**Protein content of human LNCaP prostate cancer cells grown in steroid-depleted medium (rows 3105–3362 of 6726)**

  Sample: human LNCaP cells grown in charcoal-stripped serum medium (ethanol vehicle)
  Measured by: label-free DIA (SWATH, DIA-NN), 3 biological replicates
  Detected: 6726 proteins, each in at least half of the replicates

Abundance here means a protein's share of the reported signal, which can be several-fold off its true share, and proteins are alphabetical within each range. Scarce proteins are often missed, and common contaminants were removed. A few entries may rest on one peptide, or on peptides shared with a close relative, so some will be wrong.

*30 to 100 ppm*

| Gene | Accession | Protein |
| --- | --- | --- |
| ACTR10 | Q9NZ32 | Actin-related protein 10 |
| ACYP1 | P07311 | Acylphosphatase-1 |
| AGPAT3 | Q9NRZ7 | 1-acyl-sn-glycerol-3-phosphate acyltransferase gamma |
| ALDH5A1 | P51649 | Succinate-semialdehyde dehydrogenase, mitochondrial |
| ALG1 | Q9BT22 | Chitobiosyldiphosphodolichol beta-mannosyltransferase |
| ANAPC1 | Q9H1A4 | Anaphase-promoting complex subunit 1 |
| ANKZF1 | Q9H8Y5 | tRNA endonuclease ANKZF1 |
| APOOL | Q6UXV4 | MICOS complex subunit MIC27 |
| ARFGAP2 | Q8N6H7 | ADP-ribosylation factor GTPase-activating protein 2 |
| ARFGEF3 | Q5TH69 | Brefeldin A-inhibited guanine nucleotide-exchange protein 3 |
| ARID1A | O14497 | AT-rich interactive domain-containing protein 1A |
| ARMC1 | Q9NVT9 | Armadillo repeat-containing protein 1 |
| ARRB1 | P49407 | Beta-arrestin-1 |
| ASPH | Q12797 | Aspartyl/asparaginyl beta-hydroxylase |
| ATG7 | O95352 | Ubiquitin-like modifier-activating enzyme ATG7 |
| ATXN7L3B | Q96GX2 | Ataxin-7-like protein 3B |
| AURKAIP1 | Q9NWT8 | Small ribosomal subunit protein mS38 |
| B4GAT1 | O43505 | Beta-1,4-glucuronyltransferase 1 |
| BAG5 | Q9UL15 | BAG family molecular chaperone regulator 5 |
| BAIAP2L1 | Q9UHR4 | BAR/IMD domain-containing adapter protein 2-like 1 |
| CARM1 | Q86X55 | Histone-arginine methyltransferase CARM1 |
| CARNMT1 | Q8N4J0 | Carnosine N-methyltransferase |
| CCDC22 | O60826 | Coiled-coil domain-containing protein 22 |
| CCNT1 | O60563 | Cyclin-T1 |
| CDC40 | O60508 | Pre-mRNA-processing factor 17 |
| CDKN2AIP | Q9NXV6 | CDKN2A-interacting protein |
| CEBPB | P17676 | CCAAT/enhancer-binding protein beta |
| CEBPZ | Q03701 | CCAAT/enhancer-binding protein zeta |
| CHRAC1 | Q9NRG0 | Chromatin accessibility complex protein 1 |
| CLP1 | Q92989 | Polyribonucleotide 5'-hydroxyl-kinase Clp1 |
| CMC1 | Q7Z7K0 | COX assembly mitochondrial protein homolog |
| CMSS1 | Q9BQ75 | Protein CMSS1 |
| CMTR1 | Q8N1G2 | Cap-specific mRNA (nucleoside-2'-O-)-methyltransferase 1 |
| CNOT9 | Q92600 | CCR4-NOT transcription complex subunit 9 |
| COG8 | Q96MW5 | Conserved oligomeric Golgi complex subunit 8 |
| COMMD4 | Q9H0A8 | COMM domain-containing protein 4 |
| CRTAP | O75718 | Cartilage-associated protein |
| CTBS | Q01459 | Di-N-acetylchitobiase |
| CTR9 | Q6PD62 | RNA polymerase-associated protein CTR9 homolog |
| DDX52 | Q9Y2R4 | Probable ATP-dependent RNA helicase DDX52 |
| DESI1 | Q6ICB0 | Desumoylating isopeptidase 1 |
| DFFB | O76075 | DNA fragmentation factor subunit beta |
| DHX35 | Q9H5Z1 | Probable ATP-dependent RNA helicase DHX35 |
| DMAC2L | Q99766 | ATP synthase subunit s, mitochondrial |
| DYNLT3 | P51808 | Dynein light chain Tctex-type 3 |
| EDEM3 | Q9BZQ6 | ER degradation-enhancing alpha-mannosidase-like protein 3 |
| EGFR | P00533 | Epidermal growth factor receptor |
| EHD1 | Q9H4M9 | EH domain-containing protein 1 |
| EHD4 | Q9H223 | EH domain-containing protein 4 |
| EIPR1 | Q53HC9 | EARP and GARP complex-interacting protein 1 |
| ELP1 | O95163 | Elongator complex protein 1 |
| ELP2 | Q6IA86 | Elongator complex protein 2 |
| ERLIN1 | O75477 | Erlin-1 |
| ERMP1 | Q7Z2K6 | Endoplasmic reticulum metallopeptidase 1 |
| FADS1 | O60427 | Acyl-CoA (8-3)-desaturase |
| FAM177A1 | Q8N128 | Protein FAM177A1 |
| FAM91A1 | Q658Y4 | Protein FAM91A1 |
| FBXO3 | Q9UK99 | F-box only protein 3 |
| FCF1 | Q9Y324 | rRNA-processing protein FCF1 homolog |
| FGD4 | Q96M96 | FYVE, RhoGEF and PH domain-containing protein 4 |
| FRG1 | Q14331 | Protein FRG1 |
| GALNT3 | Q14435 | Polypeptide N-acetylgalactosaminyltransferase 3 |
| GCC1 | Q96CN9 | GRIP and coiled-coil domain-containing protein 1 |
| GEMIN5 | Q8TEQ6 | Gem-associated protein 5 |
| GGA1 | Q9UJY5 | ADP-ribosylation factor-binding protein GGA1 |
| GGA2 | Q9UJY4 | ADP-ribosylation factor-binding protein GGA2 |
| GINS4 | Q9BRT9 | DNA replication complex GINS protein SLD5 |
| GLRX5 | Q86SX6 | Glutaredoxin-related protein 5, mitochondrial |
| GLUL | P15104 | Glutamine synthetase |
| GOLGA5 | Q8TBA6 | Golgin subfamily A member 5 |
| GOSR2 | O14653 | Golgi SNAP receptor complex member 2 |
| GPX8 | Q8TED1 | Probable glutathione peroxidase 8 |
| GRAMD1C | Q8IYS0 | Protein Aster-C |
| GSTT2/GSTT2B | P0CG29 | Glutathione S-transferase theta-2 |
| GTF3C1 | Q12789 | General transcription factor 3C polypeptide 1 |
| GUK1 | Q16774 | Guanylate kinase |
| HBS1L | Q9Y450 | HBS1-like protein |
| HMGCL | P35914 | Hydroxymethylglutaryl-CoA lyase, mitochondrial |
| HRAS | P01112 | GTPase HRas |
| HS1BP3 | Q53T59 | HCLS1-binding protein 3 |
| HSPA2 | P54652 | Heat shock-related 70 kDa protein 2 |
| IBA57 | Q5T440 | Iron-sulfur cluster assembly factor IBA57, mitochondrial |
| ICMT | O60725 | Protein-S-isoprenylcysteine O-methyltransferase |
| IGFBP2 | P18065 | Insulin-like growth factor-binding protein 2 |
| IMPACT | Q9P2X3 | Protein IMPACT |
| INTS3 | Q68E01 | Integrator complex subunit 3 |
| ISCA2 | Q86U28 | Iron-sulfur cluster assembly 2 homolog, mitochondrial |
| ISY1 | Q9ULR0 | Pre-mRNA-splicing factor ISY1 homolog |
| ITGAV | P06756 | Integrin alpha-V |
| KDM2A | Q9Y2K7 | Lysine-specific demethylase 2A |
| KIAA1143 | Q96AT1 | Uncharacterized protein KIAA1143 |
| KIAA1217 | Q5T5P2 | Sickle tail protein homolog |
| KRAS | P01116 | GTPase KRas |
| KRTCAP2 | Q8N6L1 | Dolichyl-diphosphooligosaccharide--protein glycosyltransferase subunit KCP2 |
| LAMC1 | P11047 | Laminin subunit gamma-1 |
| LCMT1 | Q9UIC8 | Leucine carboxyl methyltransferase 1 |
| LDAH | Q9H6V9 | Lipid droplet-associated hydrolase |
| LEMD2 | Q8NC56 | LEM domain-containing protein 2 |
| LIMS1 | P48059 | LIM and senescent cell antigen-like-containing domain protein 1 |
| LMAN2L | Q9H0V9 | VIP36-like protein |
| LNPK | Q9C0E8 | Endoplasmic reticulum junction formation protein lunapark |
| LSM1 | O15116 | U6 snRNA-associated Sm-like protein LSm1 |
| MACF1 | Q9UPN3 | Microtubule-actin cross-linking factor 1, isoforms 1/2/3/4/5 |
| MACROD1 | Q9BQ69 | ADP-ribose glycohydrolase MACROD1 |
| MAN1B1 | Q9UKM7 | Endoplasmic reticulum mannosyl-oligosaccharide 1,2-alpha-mannosidase |
| MAPKAPK2 | P49137 | MAP kinase-activated protein kinase 2 |
| MARCHF5 | Q9NX47 | E3 ubiquitin-protein ligase MARCHF5 |
| MBLAC2 | Q68D91 | Acyl-coenzyme A thioesterase MBLAC2 |
| MBOAT2 | Q6ZWT7 | Membrane-bound glycerophospholipid O-acyltransferase 2 |
| MICAL3 | Q7RTP6 | [F-actin]-monooxygenase MICAL3 |
| MINDY3 | Q9H8M7 | Ubiquitin carboxyl-terminal hydrolase MINDY-3 |
| MINPP1 | Q9UNW1 | Multiple inositol polyphosphate phosphatase 1 |
| MMGT1 | Q8N4V1 | ER membrane protein complex subunit 5 |
| MMTAG2 | Q9BU76 | Multiple myeloma tumor-associated protein 2 |
| MPHOSPH10 | O00566 | U3 small nucleolar ribonucleoprotein protein MPP10 |
| MPRIP | Q6WCQ1 | Myosin phosphatase Rho-interacting protein |
| MPV17L2 | Q567V2 | Mpv17-like protein 2 |
| MRPL35 | Q9NZE8 | Large ribosomal subunit protein bL35m |
| MRPL42 | Q9Y6G3 | Large ribosomal subunit protein mL42 |
| MRPL51 | Q4U2R6 | Large ribosomal subunit protein mL51 |
| MRTFB | Q9ULH7 | Myocardin-related transcription factor B |
| MSTO1 | Q9BUK6 | Protein misato homolog 1 |
| MTHFD1L | Q6UB35 | Monofunctional C1-tetrahydrofolate synthase, mitochondrial |
| MTM1 | Q13496 | Myotubularin |
| MTX3 | Q5HYI7 | Metaxin-3 |
| NAA35 | Q5VZE5 | N-alpha-acetyltransferase 35, NatC auxiliary subunit |
| NABP2 | Q9BQ15 | SOSS complex subunit B1 |
| NBN | O60934 | Nibrin |
| NCKAP1 | Q9Y2A7 | Nck-associated protein 1 |
| NDUFB8 | O95169 | NADH dehydrogenase [ubiquinone] 1 beta subcomplex subunit 8, mitochondrial |
| NFIC | P08651 | Nuclear factor 1 C-type |
| NGLY1 | Q96IV0 | Peptide-N(4)-(N-acetyl-beta-glucosaminyl)asparagine amidase |
| NME7 | Q9Y5B8 | Nucleoside diphosphate kinase homolog 7 |
| NOL9 | Q5SY16 | Polynucleotide 5'-hydroxyl-kinase NOL9 |
| NRF1 | Q16656 | Nuclear respiratory factor 1 |
| NT5C3B | Q969T7 | 7-methylguanosine phosphate-specific 5'-nucleotidase |
| NT5DC3 | Q86UY8 | 5'-nucleotidase domain-containing protein 3 |
| OCRL | Q01968 | Inositol polyphosphate 5-phosphatase OCRL |
| OGFR | Q9NZT2 | Opioid growth factor receptor |
| OSGEPL1 | Q9H4B0 | tRNA N6-adenosine threonylcarbamoyltransferase, mitochondrial |
| PAGE1 | O75459 | P antigen family member 1 |
| PDK3 | Q15120 | [Pyruvate dehydrogenase (acetyl-transferring)] kinase isozyme 3, mitochondrial |
| PEA15 | Q15121 | Astrocytic phosphoprotein PEA-15 |
| PHKG2 | P15735 | Phosphorylase b kinase gamma catalytic chain, liver/testis isoform |
| PIEZO1 | Q92508 | Piezo-type mechanosensitive ion channel component 1 |
| PIGW | Q7Z7B1 | Glucosaminyl-phosphatidylinositol-acyltransferase PIGW |
| PKN1 | Q16512 | Serine/threonine-protein kinase N1 |
| PLCG1 | P19174 | 1-phosphatidylinositol 4,5-bisphosphate phosphodiesterase gamma-1 |
| POLR2I | P36954 | DNA-directed RNA polymerase II subunit RPB9 |
| PPP1R2 | P41236 | Protein phosphatase inhibitor 2 |
| PPP2R5E | Q16537 | Serine/threonine-protein phosphatase 2A 56 kDa regulatory subunit epsilon isoform |
| PPP4C | P60510 | Serine/threonine-protein phosphatase 4 catalytic subunit |
| PRCP | P42785 | Lysosomal Pro-X carboxypeptidase |
| PRKAA1 | Q13131 | 5'-AMP-activated protein kinase catalytic subunit alpha-1 |
| PRRC2B | Q5JSZ5 | Protein PRRC2B |
| PTAR1 | Q7Z6K3 | Protein prenyltransferase alpha subunit repeat-containing protein 1 |
| PTCD2 | Q8WV60 | Pentatricopeptide repeat-containing protein 2, mitochondrial |
| PTPN6 | P29350 | Tyrosine-protein phosphatase non-receptor type 6 |
| PUM3 | Q15397 | Pumilio homolog 3 |
| Q6ZSR9 | Q6ZSR9 | Uncharacterized protein FLJ45252 |
| RAB12 | Q6IQ22 | Ras-related protein Rab-12 |
| RAB3GAP1 | Q15042 | Rab3 GTPase-activating protein catalytic subunit |
| RAF1 | P04049 | RAF proto-oncogene serine/threonine-protein kinase |
| RALA | P11233 | Ras-related protein Ral-A |
| RANBP9 | Q96S59 | Ran-binding protein 9 |
| RAP2B | P61225 | Ras-related protein Rap-2b |
| RBM42 | Q9BTD8 | RNA-binding protein 42 |
| RBM7 | Q9Y580 | RNA-binding protein 7 |
| RCOR3 | Q9P2K3 | REST corepressor 3 |
| RDH14 | Q9HBH5 | Retinol dehydrogenase 14 |
| RIC8A | Q9NPQ8 | Chaperone Ric-8A |
| RLIG1 | Q8N999 | RNA ligase 1 |
| RP2 | O75695 | Protein XRP2 |
| RPIA | P49247 | Ribose-5-phosphate isomerase |
| RPS6KA3 | P51812 | Ribosomal protein S6 kinase alpha-3 |
| RRAGA | Q7L523 | Ras-related GTP-binding protein A |
| RUSF1 | Q96GQ5 | RUS family member 1 |
| RWDD1 | Q9H446 | RWD domain-containing protein 1 |
| SAPCD2 | Q86UD0 | Suppressor APC domain-containing protein 2 |
| SCAMP2 | O15127 | Secretory carrier-associated membrane protein 2 |
| SCLY | Q96I15 | Selenocysteine lyase |
| SCYL2 | Q6P3W7 | SCY1-like protein 2 |
| SEC24D | O94855 | Protein transport protein Sec24D |
| SEL1L | Q9UBV2 | Protein sel-1 homolog 1 |
| SELENOI | Q9C0D9 | Ethanolaminephosphotransferase 1 |
| SEPTIN5 | Q99719 | Septin-5 |
| SEPTIN8 | Q92599 | Septin-8 |
| SIPA1L3 | O60292 | Signal-induced proliferation-associated 1-like protein 3 |
| SLC11A2 | P49281 | Natural resistance-associated macrophage protein 2 |
| SLC27A4 | Q6P1M0 | Long-chain fatty acid transport protein 4 |
| SLC9A1 | P19634 | Sodium/hydrogen exchanger 1 |
| SLK | Q9H2G2 | STE20-like serine/threonine-protein kinase |
| SMARCAD1 | Q9H4L7 | SWI/SNF-related matrix-associated actin-dependent regulator of chromatin subfamily A containing DEAD/H box 1 |
| SNRNP27 | Q8WVK2 | U4/U6.U5 small nuclear ribonucleoprotein 27 kDa protein |
| SNX27 | Q96L92 | Sorting nexin-27 |
| SPAG5 | Q96R06 | Sperm-associated antigen 5 |
| SPAG7 | O75391 | Sperm-associated antigen 7 |
| SPINT2 | O43291 | Kunitz-type protease inhibitor 2 |
| SPRYD7 | Q5W111 | SPRY domain-containing protein 7 |
| SQSTM1 | Q13501 | Sequestosome-1 |
| SRFBP1 | Q8NEF9 | Serum response factor-binding protein 1 |
| STK25 | O00506 | Serine/threonine-protein kinase 25 |
| STX4 | Q12846 | Syntaxin-4 |
| SYMPK | Q92797 | Symplekin |
| TAF15 | Q92804 | TATA-binding protein-associated factor 2N |
| TBC1D23 | Q9NUY8 | TBC1 domain family member 23 |
| TBL1XR1 | Q9BZK7 | F-box-like/WD repeat-containing protein TBL1XR1 |
| TCF25 | Q9BQ70 | Ribosome quality control complex subunit TCF25 |
| TEX10 | Q9NXF1 | Testis-expressed protein 10 |
| THOC7 | Q6I9Y2 | THO complex subunit 7 |
| TIMM17B | O60830 | Mitochondrial import inner membrane translocase subunit Tim17-B |
| TMEM192 | Q8IY95 | Transmembrane protein 192 |
| TMEM245 | Q9H330 | Transmembrane protein 245 |
| TMEM30A | Q9NV96 | Cell cycle control protein 50A |
| TMTC3 | Q6ZXV5 | Protein O-mannosyl-transferase TMTC3 |
| TOM1 | O60784 | Target of Myb1 membrane trafficking protein |
| TOMM22 | Q9NS69 | Mitochondrial import receptor subunit TOM22 homolog |
| TOR1AIP2 | Q8NFQ8 | Torsin-1A-interacting protein 2 |
| TOX4 | O94842 | TOX high mobility group box family member 4 |
| TPCN1 | Q9ULQ1 | Two pore channel protein 1 |
| TRAPPC1 | Q9Y5R8 | Trafficking protein particle complex subunit 1 |
| TRIP12 | Q14669 | E3 ubiquitin-protein ligase TRIP12 |
| TRIR | Q9BQ61 | Telomerase RNA component interacting RNase |
| TRMT1L | Q7Z2T5 | tRNA (guanine(27)-N(2))-dimethyltransferase |
| TRMT2A | Q8IZ69 | tRNA (uracil-5-)-methyltransferase homolog A |
| TRMU | O75648 | Mitochondrial tRNA-specific 2-thiouridylase 1 |
| TSEN34 | Q9BSV6 | tRNA-splicing endonuclease subunit Sen34 |
| TUBB4A | P04350 | Tubulin beta-4A chain |
| TXNDC9 | O14530 | Thioredoxin domain-containing protein 9 |
| UBAP2 | Q5T6F2 | Ubiquitin-associated protein 2 |
| UBE2A | P49459 | Ubiquitin-conjugating enzyme E2 A |
| UBE2C | O00762 | Ubiquitin-conjugating enzyme E2 C |
| UBE2Q1 | Q7Z7E8 | Ubiquitin-conjugating enzyme E2 Q1 |
| UBQLN4 | Q9NRR5 | Ubiquilin-4 |
| UBR7 | Q8N806 | Putative E3 ubiquitin-protein ligase UBR7 |
| UNC13B | O14795 | Protein unc-13 homolog B |
| UNC93B1 | Q9H1C4 | Protein unc-93 homolog B1 |
| UQCRH | P07919 | Cytochrome b-c1 complex subunit 6, mitochondrial |
| VPS13A | Q96RL7 | Intermembrane lipid transfer protein VPS13A |
| VPS28 | Q9UK41 | Vacuolar protein sorting-associated protein 28 homolog |
| VPS45 | Q9NRW7 | Vacuolar protein sorting-associated protein 45 |
| VPS51 | Q9UID3 | Vacuolar protein sorting-associated protein 51 homolog |
| VTI1B | Q9UEU0 | Vesicle transport through interaction with t-SNAREs homolog 1B |
| WASH3P/WASH2P | C4AMC7 | Putative WAS protein family homolog 3 |
| WIPI2 | Q9Y4P8 | WD repeat domain phosphoinositide-interacting protein 2 |
| WNK2 | Q9Y3S1 | Serine/threonine-protein kinase WNK2 |
| XPO5 | Q9HAV4 | Exportin-5 |
| XRN1 | Q8IZH2 | 5'-3' exoribonuclease 1 |
| XYLB | O75191 | Xylulose kinase |
| YIF1A | O95070 | Protein YIF1A |
| YTHDC1 | Q96MU7 | YTH domain-containing protein 1 |
| ZC3H14 | Q6PJT7 | Zinc finger CCCH domain-containing protein 14 |
| ZCCHC8 | Q6NZY4 | Zinc finger CCHC domain-containing protein 8 |
| ZGPAT | Q8N5A5 | Zinc finger CCCH-type with G patch domain-containing protein |
| ZHX2 | Q9Y6X8 | Zinc fingers and homeoboxes protein 2 |
| ZMYM4 | Q5VZL5 | Zinc finger MYM-type protein 4 |
| ZNHIT2 | Q9UHR6 | Zinc finger HIT domain-containing protein 2 |
| ZPR1 | O75312 | Zinc finger protein ZPR1 |